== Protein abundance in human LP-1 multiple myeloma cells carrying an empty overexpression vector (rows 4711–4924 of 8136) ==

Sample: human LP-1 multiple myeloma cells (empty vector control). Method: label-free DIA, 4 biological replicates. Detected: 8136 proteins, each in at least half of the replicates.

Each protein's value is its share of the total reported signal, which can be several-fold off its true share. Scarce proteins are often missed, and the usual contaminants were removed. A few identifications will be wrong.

Rank	Gene	Name	Share (ppm)	Seen in
4711	EMC9	ER membrane protein complex subunit 9	16	4/4
4712	MRTFB	Myocardin-related transcription factor B	16	4/4
4713	GEMIN7	Gem-associated protein 7	16	4/4
4714	SYNJ2	Synaptojanin-2	16	4/4
4715	TMED1	Transmembrane emp24 domain-containing protein 1	16	4/4
4716	AMMECR1	Nuclear protein AMMECR1	16	4/4
4717	PIAS1	E3 SUMO-protein ligase PIAS1	16	4/4
4718	SPTY2D1	Protein SPT2 homolog	16	4/4
4719	FNTA	Protein farnesyltransferase/geranylgeranyltransferase type-1 subunit alpha	16	4/4
4720	DPM3	Dolichol-phosphate mannosyltransferase subunit 3	16	4/4
4721	TTI2	TELO2-interacting protein 2	16	4/4
4722	R3HDM1	R3H domain-containing protein 1	16	4/4
4723	HERC1	Probable E3 ubiquitin-protein ligase HERC1	16	4/4
4724	THBS4	Thrombospondin-4	16	4/4
4725	GSTZ1	Maleylacetoacetate isomerase	16	4/4
4726	CAPN15	Calpain-15	16	4/4
4727	TDRKH	Tudor and KH domain-containing protein	16	4/4
4728	MNX1	Motor neuron and pancreas homeobox protein 1	16	4/4
4729	CHMP3	Charged multivesicular body protein 3	16	4/4
4730	PABIR2	PABIR family member 2	16	4/4
4731	GPN3	GPN-loop GTPase 3	16	4/4
4732	FUNDC2	FUN14 domain-containing protein 2	16	4/4
4733	CA8	Carbonic anhydrase-related protein	16	4/4
4734	THEM6	Protein THEM6	16	4/4
4735	MTF2	Metal-response element-binding transcription factor 2	16	4/4
4736	RAD51AP1	RAD51-associated protein 1	16	4/4
4737	METTL2A	tRNA N(3)-cytidine methyltransferase METTL2A	16	4/4
4738	AAMDC	Mth938 domain-containing protein	16	4/4
4739	C19orf25	UPF0449 protein C19orf25	16	4/4
4740	TBC1D2B	TBC1 domain family member 2B	16	4/4
4741	RGS10	Regulator of G-protein signaling 10	16	4/4
4742	PCNT	Pericentrin	16	4/4
4743	PHF20L1	PHD finger protein 20-like protein 1	16	4/4
4744	USP25	Ubiquitin carboxyl-terminal hydrolase 25	16	4/4
4745	DMXL1	DmX-like protein 1	16	4/4
4746	COG8	Conserved oligomeric Golgi complex subunit 8	16	4/4
4747	B4GALT1	Beta-1,4-galactosyltransferase 1	16	4/4
4748	SLC30A9	Proton-coupled zinc antiporter SLC30A9, mitochondrial	16	4/4
4749	FBXO42	F-box only protein 42	16	4/4
4750	ORC5	Origin recognition complex subunit 5	16	4/4
4751	DHRS11	Dehydrogenase/reductase SDR family member 11	16	4/4
4752	TENT4B	Terminal nucleotidyltransferase 4B	16	4/4
4753	CLEC2B	C-type lectin domain family 2 member B	16	4/4
4754	TPTE2	Phosphatidylinositol 3,4,5-trisphosphate 3-phosphatase TPTE2	16	3/4
4755	PUS3	tRNA pseudouridine(38/39) synthase	16	4/4
4756	SHARPIN	Sharpin	16	4/4
4757	KHDRBS3	KH domain-containing, RNA-binding, signal transduction-associated protein 3	16	4/4
4758	POLE	DNA polymerase epsilon catalytic subunit A	16	4/4
4759	VPS52	Vacuolar protein sorting-associated protein 52 homolog	16	4/4
4760	FBXO3	F-box only protein 3	16	4/4
4761	CCDC102A	Coiled-coil domain-containing protein 102A	16	4/4
4762	FCHO1	F-BAR domain only protein 1	16	4/4
4763	NFYA	Nuclear transcription factor Y subunit alpha	16	4/4
4764	MED28	Mediator of RNA polymerase II transcription subunit 28	16	4/4
4765	FBXO22	F-box only protein 22	16	4/4
4766	SEPTIN1	Septin-1	16	4/4
4767	UBP1	Upstream-binding protein 1	16	4/4
4768	TFB2M	Dimethyladenosine transferase 2, mitochondrial	16	4/4
4769	CHCHD5	Coiled-coil-helix-coiled-coil-helix domain-containing protein 5	16	4/4
4770	MTMR10	Myotubularin-related protein 10	16	4/4
4771	URGCP	Up-regulator of cell proliferation	16	4/4
4772	FOXP1	Forkhead box protein P1	16	4/4
4773	WWC3	Protein WWC3	16	4/4
4774	DHX36	ATP-dependent DNA/RNA helicase DHX36	16	4/4
4775	RMI1	RecQ-mediated genome instability protein 1	16	4/4
4776	PLEKHO2	Pleckstrin homology domain-containing family O member 2	16	4/4
4777	ADAP1	Arf-GAP with dual PH domain-containing protein 1	16	4/4
4778	SLC7A6	Y+L amino acid transporter 2	16	4/4
4779	ACOX3	Peroxisomal acyl-coenzyme A oxidase 3	16	4/4
4780	AP3M2	AP-3 complex subunit mu-2	16	4/4
4781	ERCC4	DNA repair endonuclease XPF	16	4/4
4782	F8A1	40-kDa huntingtin-associated protein	16	4/4
4783	UBIAD1	UbiA prenyltransferase domain-containing protein 1	16	4/4
4784	NDUFB1	NADH dehydrogenase [ubiquinone] 1 beta subcomplex subunit 1	16	4/4
4785	PEX3	Peroxisomal biogenesis factor 3	16	4/4
4786	SRFBP1	Serum response factor-binding protein 1	16	4/4
4787	YBEY	Endoribonuclease YbeY	16	4/4
4788	MED22	Mediator of RNA polymerase II transcription subunit 22	16	4/4
4789	RUSF1	RUS family member 1	16	4/4
4790	NKIRAS2	NF-kappa-B inhibitor-interacting Ras-like protein 2	16	4/4
4791	SRGAP2	SLIT-ROBO Rho GTPase-activating protein 2	16	4/4
4792	USP19	Ubiquitin carboxyl-terminal hydrolase 19	16	4/4
4793	NAA35	N-alpha-acetyltransferase 35, NatC auxiliary subunit	16	4/4
4794	MLST8	Target of rapamycin complex subunit LST8	15	4/4
4795	LMBRD2	G-protein coupled receptor-associated protein LMBRD2	15	4/4
4796	NEDD1	Protein NEDD1	15	4/4
4797	TLK1	Serine/threonine-protein kinase tousled-like 1	15	4/4
4798	UIMC1	BRCA1-A complex subunit RAP80	15	4/4
4799	PDK2	[Pyruvate dehydrogenase (acetyl-transferring)] kinase isozyme 2, mitochondrial	15	4/4
4800	PGGT1B	Geranylgeranyl transferase type-1 subunit beta	15	4/4
4801	MRM1	rRNA methyltransferase 1, mitochondrial	15	4/4
4802	CDK7	Cyclin-dependent kinase 7	15	4/4
4803	RICTOR	Rapamycin-insensitive companion of mTOR	15	4/4
4804	MON1B	Vacuolar fusion protein MON1 homolog B	15	4/4
4805	ANKRD13A	Ankyrin repeat domain-containing protein 13A	15	4/4
4806	NBEAL2	Neurobeachin-like protein 2	15	4/4
4807	CENPF	Centromere protein F	15	4/4
4808	RNF5	E3 ubiquitin-protein ligase RNF5	15	4/4
4809	ANKRD50	Ankyrin repeat domain-containing protein 50	15	4/4
4810	UQCC3	Ubiquinol-cytochrome-c reductase complex assembly factor 3	15	4/4
4811	RNF220	E3 ubiquitin-protein ligase RNF220	15	4/4
4812	ATP13A3	Polyamine-transporting ATPase 13A3	15	4/4
4813	CLASRP	CLK4-associating serine/arginine rich protein	15	4/4
4814	ATG101	Autophagy-related protein 101	15	4/4
4815	RASA1	Ras GTPase-activating protein 1	15	4/4
4816	MB21D2	Nucleotidyltransferase MB21D2	15	4/4
4817	PLK1	Serine/threonine-protein kinase PLK1	15	4/4
4818	CHUK	Inhibitor of nuclear factor kappa-B kinase subunit alpha	15	4/4
4819	MMGT1	ER membrane protein complex subunit 5	15	4/4
4820	TAF8	Transcription initiation factor TFIID subunit 8	15	4/4
4821	SEPSECS	O-phosphoseryl-tRNA(Sec) selenium transferase	15	4/4
4822	GATM	Glycine amidinotransferase, mitochondrial	15	4/4
4823	MEF2A	Myocyte-specific enhancer factor 2A	15	4/4
4824	UTP11	Probable U3 small nucleolar RNA-associated protein 11	15	4/4
4825	BRAF	Serine/threonine-protein kinase B-raf	15	4/4
4826	CDC34	Ubiquitin-conjugating enzyme E2 R1	15	4/4
4827	LENG1	Leukocyte receptor cluster member 1	15	4/4
4828	STX10	Syntaxin-10	15	4/4
4829	MTM1	Myotubularin	15	4/4
4830	ERCC2	General transcription and DNA repair factor IIH helicase subunit XPD	15	4/4
4831	CARD6	Caspase recruitment domain-containing protein 6	15	4/4
4832	CENPN	Centromere protein N	15	4/4
4833	CXorf38	Uncharacterized protein CXorf38	15	4/4
4834	NEK5	Serine/threonine-protein kinase Nek5	15	3/4
4835	PPP3CB	Serine/threonine-protein phosphatase 2B catalytic subunit beta isoform	15	4/4
4836	BRPF1	Peregrin	15	4/4
4837	HPS3	BLOC-2 complex member HPS3	15	4/4
4838	DNMBP	Dynamin-binding protein	15	4/4
4839	EURL	Protein EURL homolog	15	4/4
4840	MAEA	E3 ubiquitin-protein transferase MAEA	15	4/4
4841	BORCS8	BLOC-1-related complex subunit 8	15	4/4
4842	BRD1	Bromodomain-containing protein 1	15	4/4
4843	KLHL7	Kelch-like protein 7	15	4/4
4844	GCC2	GRIP and coiled-coil domain-containing protein 2	15	4/4
4845	RECQL4	ATP-dependent DNA helicase Q4	15	4/4
4846	NCOA2	Nuclear receptor coactivator 2	15	4/4
4847	RTN4IP1	NAD(P)H oxidoreductase RTN4IP1, mitochondrial	15	4/4
4848	PGPEP1	Pyroglutamyl-peptidase 1	15	4/4
4849	PRXL2A	Peroxiredoxin-like 2A	15	4/4
4850	UBOX5	RING finger protein 37	15	4/4
4851	MECP2	Methyl-CpG-binding protein 2	15	4/4
4852	KLHDC4	Kelch domain-containing protein 4	15	4/4
4853	CEP97	Centrosomal protein of 97 kDa	15	4/4
4854	MED13L	Mediator of RNA polymerase II transcription subunit 13-like	15	4/4
4855	OSBPL11	Oxysterol-binding protein-related protein 11	15	4/4
4856	TOR1AIP2	Torsin-1A-interacting protein 2	15	4/4
4857	GFOD1	Glucose-fructose oxidoreductase domain-containing protein 1	15	4/4
4858	SNX15	Sorting nexin-15	15	4/4
4859	NISCH	Nischarin	15	4/4
4860	RIC1	Guanine nucleotide exchange factor subunit RIC1	15	4/4
4861	IRAK4	Interleukin-1 receptor-associated kinase 4	15	4/4
4862	SCARB1	Scavenger receptor class B member 1	15	4/4
4863	PIGU	GPI-anchor transamidase component PIGU	15	4/4
4864	DDX55	ATP-dependent RNA helicase DDX55	15	4/4
4865	SHPRH	E3 ubiquitin-protein ligase SHPRH	15	4/4
4866	THADA	tRNA (32-2'-O)-methyltransferase regulator THADA	15	4/4
4867	PTMS	Parathymosin	15	3/4
4868	FAIM	Fas apoptotic inhibitory molecule 1	15	4/4
4869	BORCS6	BLOC-1-related complex subunit 6	15	4/4
4870	TONSL	Tonsoku-like protein	15	4/4
4871	ATRX	Transcriptional regulator ATRX	15	4/4
4872	CIR1	Corepressor interacting with RBPJ 1	15	4/4
4873	PCGF1	Polycomb group RING finger protein 1	15	4/4
4874	MON2	Protein MON2 homolog	15	4/4
4875	ECD	Protein ecdysoneless homolog	15	4/4
4876	REPIN1	DNA-binding protein REPIN1	15	4/4
4877	RNF31	E3 ubiquitin-protein ligase RNF31	15	4/4
4878	PYGO2	Pygopus homolog 2	15	4/4
4879	WASH3P/WASH2P	Putative WAS protein family homolog 3	15	4/4
4880	HMG20B	SWI/SNF-related matrix-associated actin-dependent regulator of chromatin subfamily E member 1-related	15	4/4
4881	USE1	Vesicle transport protein USE1	15	4/4
4882	ATE1	Arginyl-tRNA--protein transferase 1	15	4/4
4883	WDCP	WD repeat and coiled-coil-containing protein	15	4/4
4884	MRPL57	Large ribosomal subunit protein mL63	15	4/4
4885	CLN6	Ceroid-lipofuscinosis neuronal protein 6	15	4/4
4886	ERGIC2	Endoplasmic reticulum-Golgi intermediate compartment protein 2	15	4/4
4887	SUPT3H	Transcription initiation protein SPT3 homolog	15	4/4
4888	VPS50	Syndetin	15	4/4
4889	NDUFA11	NADH dehydrogenase [ubiquinone] 1 alpha subcomplex subunit 11	15	4/4
4890	HINT3	Adenosine 5'-monophosphoramidase HINT3	15	4/4
4891	CD109	CD109 antigen	15	4/4
4892	TIMELESS	Protein timeless homolog	15	4/4
4893	MAF1	Repressor of RNA polymerase III transcription MAF1 homolog	15	4/4
4894	ARHGAP35	Rho GTPase-activating protein 35	15	4/4
4895	NDNF	Protein NDNF	15	4/4
4896	REL	Proto-oncogene c-Rel	15	4/4
4897	ERN1	Serine/threonine-protein kinase/endoribonuclease IRE1	15	4/4
4898	CCNH	Cyclin-H	15	4/4
4899	YIPF5	Protein YIPF5	15	4/4
4900	TRAF6	TNF receptor-associated factor 6	15	4/4
4901	JADE2	E3 ubiquitin-protein ligase Jade-2	15	4/4
4902	SAMD4B	Protein Smaug homolog 2	15	4/4
4903	VARS2	Valine--tRNA ligase, mitochondrial	15	4/4
4904	SPRYD3	SPRY domain-containing protein 3	15	4/4
4905	TGFBI	Transforming growth factor-beta-induced protein ig-h3	15	4/4
4906	TRIM21	E3 ubiquitin-protein ligase TRIM21	15	4/4
4907	NEPRO	Nucleolus and neural progenitor protein	15	4/4
4908	DHX57	Putative ATP-dependent RNA helicase DHX57	15	4/4
4909	COMMD4	COMM domain-containing protein 4	15	4/4
4910	TROAP	Tastin	15	4/4
4911	GTSF1	Gametocyte-specific factor 1	15	4/4
4912	RPP25	Ribonuclease P protein subunit p25	15	4/4
4913	TP53BP2	Apoptosis-stimulating of p53 protein 2	15	4/4
4914	CAAP1	Caspase activity and apoptosis inhibitor 1	15	4/4
4915	HPS6	BLOC-2 complex member HPS6	15	4/4
4916	RLIG1	RNA ligase 1	15	4/4
4917	SMG6	Telomerase-binding protein EST1A	15	4/4
4918	CIZ1	Cip1-interacting zinc finger protein	15	4/4
4919	BIRC2	Baculoviral IAP repeat-containing protein 2	15	4/4
4920	ANO6	Anoctamin-6	14	4/4
4921	CHSY1	Chondroitin sulfate synthase 1	14	4/4
4922	EIF1B	Eukaryotic translation initiation factor 1b	14	4/4
4923	EME1	Structure-specific endonuclease subunit EME1	14	4/4
4924	DLG3	Disks large homolog 3	14	4/4